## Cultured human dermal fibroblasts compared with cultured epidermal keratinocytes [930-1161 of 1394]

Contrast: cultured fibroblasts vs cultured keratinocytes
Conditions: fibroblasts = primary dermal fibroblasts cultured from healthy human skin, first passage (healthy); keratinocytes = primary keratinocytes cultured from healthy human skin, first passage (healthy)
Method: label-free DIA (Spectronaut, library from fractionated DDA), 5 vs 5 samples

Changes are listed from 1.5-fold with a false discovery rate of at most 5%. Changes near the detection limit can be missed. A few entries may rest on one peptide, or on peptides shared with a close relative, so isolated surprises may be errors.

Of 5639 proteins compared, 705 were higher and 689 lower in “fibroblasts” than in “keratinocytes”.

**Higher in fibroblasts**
gene,accession,name,fold change
PYCR3,Q53H96,Pyrroline-5-carboxylate reductase 3,3.1×
PDLIM7,Q9NR12,PDZ and LIM domain protein 7,3.1×
LIMS1,P48059,LIM and senescent cell antigen-like-containing domain protein 1,3.1×
PGP,A6NDG6,Glycerol-3-phosphate phosphatase,3×
FAM114A2,Q9NRY5,Protein FAM114A2,3×
RNF14,Q9UBS8,E3 ubiquitin-protein ligase RNF14,3×
GGCX,P38435,Vitamin K-dependent gamma-carboxylase,3×
CTSB,P07858,Cathepsin B,3×
DTYMK,P23919,Thymidylate kinase,3×
PBXIP1,Q96AQ6,Pre-B-cell leukemia transcription factor-interacting protein 1,3×
PKM,P14618,Pyruvate kinase PKM,3×
HEXB,P07686,Beta-hexosaminidase subunit beta,3×
RBM42,Q9BTD8,RNA-binding protein 42,3×
SUMO1,P63165,Small ubiquitin-related modifier 1,3×
METTL13,Q8N6R0,eEF1A lysine and N-terminal methyltransferase,3×
GGT7,Q9UJ14,Glutathione hydrolase 7,2.9×
TRIM4,Q9C037,E3 ubiquitin-protein ligase TRIM4,2.9×
PDK1,Q15118,"[Pyruvate dehydrogenase (acetyl-transferring)] kinase isozyme 1, mitochondrial",2.9×
CHAMP1,Q96JM3,Chromosome alignment-maintaining phosphoprotein 1,2.9×
UBE2D3,P61077,Ubiquitin-conjugating enzyme E2 D3,2.9×
HLA-A,P04439,"HLA class I histocompatibility antigen, A alpha chain",2.9×
PBDC1,Q9BVG4,Protein PBDC1,2.9×
NCEH1,Q6PIU2,Neutral cholesterol ester hydrolase 1,2.9×
ANKRD13A,Q8IZ07,Ankyrin repeat domain-containing protein 13A,2.9×
DNAJC1,Q96KC8,DnaJ homolog subfamily C member 1,2.9×
IFT27,Q9BW83,Intraflagellar transport protein 27 homolog,2.9×
PLOD1,Q02809,"Procollagen-lysine,2-oxoglutarate 5-dioxygenase 1",2.9×
SGSH,P51688,N-sulphoglucosamine sulphohydrolase,2.9×
CNOT11,Q9UKZ1,CCR4-NOT transcription complex subunit 11,2.9×
SP100,P23497,Nuclear autoantigen Sp-100,2.9×
TRAPPC6B,Q86SZ2,Trafficking protein particle complex subunit 6B,2.8×
RPS15A,P62244,Small ribosomal subunit protein uS8,2.8×
CTSL,P07711,Procathepsin L,2.8×
DERA,Q9Y315,Deoxyribose-phosphate aldolase,2.8×
SNX12,Q9UMY4,Sorting nexin-12,2.8×
NPEPL1,Q8NDH3,Probable aminopeptidase NPEPL1,2.8×
NAP1L4,Q99733,Nucleosome assembly protein 1-like 4,2.8×
PGM3,O95394,Phosphoacetylglucosamine mutase,2.8×
RCN2,Q14257,Reticulocalbin-2,2.8×
MYADM,Q96S97,Myeloid-associated differentiation marker,2.8×
SAR1B,Q9Y6B6,Small COPII coat GTPase SAR1B,2.8×
IAH1,Q2TAA2,Isoamyl acetate-hydrolyzing esterase 1 homolog,2.8×
ADI1,Q9BV57,Acireductone dioxygenase,2.7×
NR3C1,P04150,Glucocorticoid receptor,2.7×
HSP90AB4P,Q58FF6,Putative heat shock protein HSP 90-beta 4,2.7×
NAA25,Q14CX7,"N-alpha-acetyltransferase 25, NatB auxiliary subunit",2.7×
MTPN,P58546,Myotrophin,2.7×
SERF2,P84101,Small EDRK-rich factor 2,2.7×
NACC1,Q96RE7,Nucleus accumbens-associated protein 1,2.7×
METTL9,Q9H1A3,Protein-L-histidine N-pros-methyltransferase,2.7×
NUCB2,P80303,Nucleobindin-2,2.7×
RPL13,P26373,Large ribosomal subunit protein eL13,2.7×
CAMK2D,Q13557,Calcium/calmodulin-dependent protein kinase type II subunit delta,2.7×
PRKACA,P17612,cAMP-dependent protein kinase catalytic subunit alpha,2.7×
ARFGAP1,Q8N6T3,ADP-ribosylation factor GTPase-activating protein 1,2.7×
MYO9B,Q13459,Unconventional myosin-IXb,2.7×
STXBP5,Q5T5C0,Syntaxin-binding protein 5,2.7×
RER1,O15258,Protein RER1,2.7×
POTEJ,P0CG39,POTE ankyrin domain family member J,2.7×
CAMK2G,Q13555,Calcium/calmodulin-dependent protein kinase type II subunit gamma,2.7×
ARFGAP3,Q9NP61,ADP-ribosylation factor GTPase-activating protein 3,2.7×
C11orf68,Q9H3H3,UPF0696 protein C11orf68,2.7×
ITGB6,P18564,Integrin beta-6,2.6×
TPM4,P67936,Tropomyosin alpha-4 chain,2.6×
RPS4Y1,P22090,"Small ribosomal subunit protein eS4, Y isoform 1",2.6×
RPL8,P62917,Large ribosomal subunit protein uL2,2.6×
SRP19,P09132,Signal recognition particle 19 kDa protein,2.6×
CIC,I3L2J0,Protein capicua homolog,2.6×
RFTN1,Q14699,Raftlin,2.6×
STAG1,Q8WVM7,Cohesin subunit SA-1,2.6×
VPS18,Q9P253,Vacuolar protein sorting-associated protein 18 homolog,2.6×
NRP2,O60462,Neuropilin-2,2.6×
PGRMC1,O00264,Membrane-associated progesterone receptor component 1,2.6×
TAOK1,Q7L7X3,Serine/threonine-protein kinase TAO1,2.6×
CAVIN3,Q969G5,Caveolae-associated protein 3,2.6×
ACTBL2,Q562R1,Beta-actin-like protein 2,2.6×
EIF4G2,P78344,Eukaryotic translation initiation factor 4 gamma 2,2.6×
DKK3,Q9UBP4,Dickkopf-related protein 3,2.6×
CTIF,O43310,CBP80/20-dependent translation initiation factor,2.6×
ZYX,Q15942,Zyxin,2.6×
UBQLN1,Q9UMX0,Ubiquilin-1,2.6×
PPME1,Q9Y570,Protein phosphatase methylesterase 1,2.6×
TSC2,P49815,Tuberin,2.6×
SEC31A,D6REX3,Protein transport protein Sec31A,2.6×
B2M,P61769,Beta-2-microglobulin,2.6×
UBFD1,O14562,Ubiquitin domain-containing protein UBFD1,2.6×
ENO2,P09104,Gamma-enolase,2.6×
GANAB,Q14697,Neutral alpha-glucosidase AB,2.6×
HTATIP2,Q9BUP3,Protein HTATIP2,2.6×
NME2,P22392,Nucleoside diphosphate kinase B,2.6×
CCN1,O00622,CCN family member 1,2.6×
PFN1,P07737,Profilin-1,2.6×
EHBP1L1,Q8N3D4,EH domain-binding protein 1-like protein 1,2.5×
ARMC6,Q6NXE6,Armadillo repeat-containing protein 6,2.5×
TPP1,O14773,Tripeptidyl-peptidase 1,2.5×
MYG1,Q9HB07,MYG1 exonuclease,2.5×
PIP4K2A,P48426,Phosphatidylinositol 5-phosphate 4-kinase type-2 alpha,2.5×
CAVIN1,Q6NZI2,Caveolae-associated protein 1,2.5×
CARHSP1,Q9Y2V2,Calcium-regulated heat-stable protein 1,2.5×
DPYSL2,A0A1C7CYX9,Dihydropyrimidinase-related protein 2,2.5×
COPA,P53621,Coatomer subunit alpha,2.5×
ZNF658B/ZNF658,Q4V348,Zinc finger protein 658B,2.5×
MLH3,Q9UHC1,DNA mismatch repair protein Mlh3,2.5×
BAX,Q07812,Apoptosis regulator BAX,2.5×
GCN1,Q92616,Stalled ribosome sensor GCN1,2.5×
OS9,Q13438,Protein OS-9,2.5×
GOLGA3,Q08378,Golgin subfamily A member 3,2.5×
NAA10,P41227,N-alpha-acetyltransferase 10,2.5×
VIPAS39,Q9H9C1,Spermatogenesis-defective protein 39 homolog,2.5×
GSR,P00390,"Glutathione reductase, mitochondrial",2.5×
USP4,Q13107,Ubiquitin carboxyl-terminal hydrolase 4,2.5×
EPDR1,Q9UM22,Mammalian ependymin-related protein 1,2.5×
GLT8D1,Q68CQ7,Glycosyltransferase 8 domain-containing protein 1,2.5×
AKR7A2,O43488,Aflatoxin B1 aldehyde reductase member 2,2.5×
VEZT,Q9HBM0,Vezatin,2.5×
PURB,Q96QR8,Transcriptional regulator protein Pur-beta,2.5×

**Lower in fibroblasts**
gene,protein id,description,fold change
SLC30A9,Q6PML9,"Proton-coupled zinc antiporter SLC30A9, mitochondrial",2.8×
CDS2,O95674,Phosphatidate cytidylyltransferase 2,2.8×
RAB5C,P51148,Ras-related protein Rab-5C,2.8×
DNAJC10,Q8IXB1,DnaJ homolog subfamily C member 10,2.8×
RCC2,Q9P258,Protein RCC2,2.8×
NOL6,Q9H6R4,Nucleolar protein 6,2.8×
LETM1,O95202,Mitochondrial proton/calcium exchanger protein,2.8×
UTP15,Q8TED0,U3 small nucleolar RNA-associated protein 15 homolog,2.8×
MRPL1,Q9BYD6,Large ribosomal subunit protein uL1m,2.8×
TLE3,Q04726,Transducin-like enhancer protein 3,2.8×
ATP6V0A1,Q93050,V-type proton ATPase 116 kDa subunit a 1,2.8×
AK3,Q9UIJ7,"GTP:AMP phosphotransferase AK3, mitochondrial",2.8×
PLGRKT,Q9HBL7,Plasminogen receptor (KT),2.8×
SLC25A1,P53007,"Tricarboxylate transport protein, mitochondrial",2.8×
PPT1,P50897,Palmitoyl-protein thioesterase 1,2.7×
ERMP1,Q7Z2K6,Endoplasmic reticulum metallopeptidase 1,2.7×
IFI16,Q16666,Gamma-interferon-inducible protein 16,2.7×
HSPA5,P11021,Endoplasmic reticulum chaperone BiP,2.7×
TRAP1,Q12931,"Heat shock protein 75 kDa, mitochondrial",2.7×
TRAF6,Q9Y4K3,TNF receptor-associated factor 6,2.7×
PGAM5,Q96HS1,"Serine/threonine-protein phosphatase PGAM5, mitochondrial",2.7×
PYGM,P11217,"Glycogen phosphorylase, muscle form",2.7×
YBX1,P67809,Y-box-binding protein 1,2.7×
TMSB15A/TMSB15B,P0CG34,Thymosin beta-15A,2.7×
NOP56,O00567,Nucleolar protein 56,2.7×
ALG9,Q9H6U8,"Alpha-1,2-mannosyltransferase ALG9",2.7×
GNAI3,P08754,Guanine nucleotide-binding protein G(i) subunit alpha-3,2.7×
BAK1,Q16611,Bcl-2 homologous antagonist/killer,2.7×
SLC27A1,Q6PCB7,Long-chain fatty acid transport protein 1,2.7×
PTBP3,O95758,Polypyrimidine tract-binding protein 3,2.7×
NDUFB11,Q9NX14,"NADH dehydrogenase [ubiquinone] 1 beta subcomplex subunit 11, mitochondrial",2.7×
SARNP,P82979,SAP domain-containing ribonucleoprotein,2.7×
ECI1,P42126,"Enoyl-CoA delta isomerase 1, mitochondrial",2.7×
NIPSNAP2,O75323,Protein NipSnap homolog 2,2.7×
TIMM9,Q9Y5J7,Mitochondrial import inner membrane translocase subunit Tim9,2.7×
MRPS31,Q92665,Small ribosomal subunit protein mS31,2.7×
ENDOD1,O94919,Endonuclease domain-containing 1 protein,2.7×
L2HGDH,Q9H9P8,"L-2-hydroxyglutarate dehydrogenase, mitochondrial",2.7×
TCOF1,Q13428,Treacle protein,2.7×
MYCBP,Q99417,c-Myc-binding protein,2.7×
SRRM2,Q9UQ35,Serine/arginine repetitive matrix protein 2,2.7×
SRRT,Q9BXP5,Serrate RNA effector molecule homolog,2.7×
MAP7D1,Q3KQU3,MAP7 domain-containing protein 1,2.7×
CHMP3,Q9Y3E7,Charged multivesicular body protein 3,2.7×
RAP2C,Q9Y3L5,Ras-related protein Rap-2c,2.7×
HNRNPL,P14866,Heterogeneous nuclear ribonucleoprotein L,2.7×
YARS1,P54577,"Tyrosine--tRNA ligase, cytoplasmic",2.6×
ACOT7,O00154,Cytosolic acyl coenzyme A thioester hydrolase,2.6×
MTDH,Q86UE4,Protein LYRIC,2.6×
FBXL18,Q96ME1,F-box/LRR-repeat protein 18,2.6×
ALG5,Q9Y673,Dolichyl-phosphate beta-glucosyltransferase,2.6×
TMBIM1,Q969X1,Protein lifeguard 3,2.6×
PIK3C2A,O00443,Phosphatidylinositol 4-phosphate 3-kinase C2 domain-containing subunit alpha,2.6×
ATP2A2,P16615,Sarcoplasmic/endoplasmic reticulum calcium ATPase 2,2.6×
PRNP,P04156,Major prion protein,2.6×
CTNNB1,P35222,Catenin beta-1,2.6×
ME2,P23368,"NAD-dependent malic enzyme, mitochondrial",2.6×
DHRS4,Q9BTZ2,Dehydrogenase/reductase SDR family member 4,2.6×
PTCD3,Q96EY7,Small ribosomal subunit protein mS39,2.6×
MALT1,Q9UDY8,Mucosa-associated lymphoid tissue lymphoma translocation protein 1,2.6×
WDR3,Q9UNX4,WD repeat-containing protein 3,2.6×
SEPTIN10,Q9P0V9,Septin-10,2.6×
NDUFS8,O00217,"NADH dehydrogenase [ubiquinone] iron-sulfur protein 8, mitochondrial",2.5×
PSTPIP2,Q9H939,Proline-serine-threonine phosphatase-interacting protein 2,2.5×
MDH2,P40926,"Malate dehydrogenase, mitochondrial",2.5×
TMEM256,Q8N2U0,Transmembrane protein 256,2.5×
ARL8A,Q96BM9,ADP-ribosylation factor-like protein 8A,2.5×
DHCR24,Q15392,Delta(24)-sterol reductase,2.5×
ORMDL1,Q9P0S3,ORM1-like protein 1,2.5×
NDUFB10,O96000,NADH dehydrogenase [ubiquinone] 1 beta subcomplex subunit 10,2.5×
TAP2,X5CMH5,Antigen peptide transporter 2,2.5×
BCL2L13,Q9BXK5,Bcl-2-like protein 13,2.5×
RPL22,P35268,Large ribosomal subunit protein eL22,2.5×
RPS15,P62841,Small ribosomal subunit protein uS19,2.5×
H1-10,Q92522,Histone H1.10,2.5×
ATP5PB,P24539,"ATP synthase peripheral stalk subunit b, mitochondrial",2.5×
ZDHHC5,Q9C0B5,Palmitoyltransferase ZDHHC5,2.5×
CA12,O43570,Carbonic anhydrase 12,2.5×
PMPCB,O75439,Mitochondrial-processing peptidase subunit beta,2.5×
C1QBP,Q07021,"Complement component 1 Q subcomponent-binding protein, mitochondrial",2.4×
ZC3HAV1,Q7Z2W4,Zinc finger CCCH-type antiviral protein 1,2.4×
PIK3R1,P27986,Phosphatidylinositol 3-kinase regulatory subunit alpha,2.4×
NDUFAF3,Q9BU61,NADH dehydrogenase [ubiquinone] 1 alpha subcomplex assembly factor 3,2.4×
CSNK1A1,P48729,Casein kinase I isoform alpha,2.4×
SF3B1,O75533,Splicing factor 3B subunit 1,2.4×
ACSL4,O60488,Long-chain-fatty-acid--CoA ligase 4,2.4×
GNG12,Q9UBI6,Guanine nucleotide-binding protein G(I)/G(S)/G(O) subunit gamma-12,2.4×
MRPL43,Q8N983,Large ribosomal subunit protein mL43,2.4×
HSPD1,P10809,"60 kDa heat shock protein, mitochondrial",2.4×
NDUFA10,O95299,"NADH dehydrogenase [ubiquinone] 1 alpha subcomplex subunit 10, mitochondrial",2.4×
DHX9,Q08211,ATP-dependent RNA helicase A,2.4×
NOP2,P46087,28S rRNA (cytosine(4447)-C(5))-methyltransferase,2.4×
EMG1,Q92979,Ribosomal RNA small subunit methyltransferase NEP1,2.4×
CLCN7,P51798,H(+)/Cl(-) exchange transporter 7,2.4×
TARS2,Q9BW92,"Threonine--tRNA ligase, mitochondrial",2.4×
FKBP4,Q02790,Peptidyl-prolyl cis-trans isomerase FKBP4,2.4×
ETFB,P38117,Electron transfer flavoprotein subunit beta,2.4×
HACD3,Q9P035,Very-long-chain (3R)-3-hydroxyacyl-CoA dehydratase 3,2.4×
CHCHD3,Q9NX63,MICOS complex subunit MIC19,2.4×
ECH1,Q13011,"Delta(3,5)-Delta(2,4)-dienoyl-CoA isomerase, mitochondrial",2.4×
MRPL14,Q6P1L8,Large ribosomal subunit protein uL14m,2.4×
KRR1,Q13601,KRR1 small subunit processome component homolog,2.3×
CAB39L,Q9H9S4,Calcium-binding protein 39-like,2.3×
RHOT2,Q8IXI1,Mitochondrial Rho GTPase 2,2.3×
LYRM4,Q9HD34,LYR motif-containing protein 4,2.3×
DLAT,P10515,"Dihydrolipoyllysine-residue acetyltransferase component of pyruvate dehydrogenase complex, mitochondrial",2.3×
CAD,P27708,Multifunctional protein CAD,2.3×
S100A10,P60903,Protein S100-A10,2.3×
EBP,Q15125,"3-beta-hydroxysteroid-Delta(8),Delta(7)-isomerase",2.3×
RAB5A,P20339,Ras-related protein Rab-5A,2.3×
SLC25A12,O75746,"Electrogenic aspartate/glutamate antiporter SLC25A12, mitochondrial",2.3×
DHX15,O43143,ATP-dependent RNA helicase DHX15,2.3×
LRPPRC,P42704,"Leucine-rich PPR motif-containing protein, mitochondrial",2.3×
SLC25A6,P12236,ADP/ATP translocase 3,2.3×
TPM3,P06753,Tropomyosin alpha-3 chain,2.3×
PDHB,P11177,"Pyruvate dehydrogenase E1 component subunit beta, mitochondrial",2.2×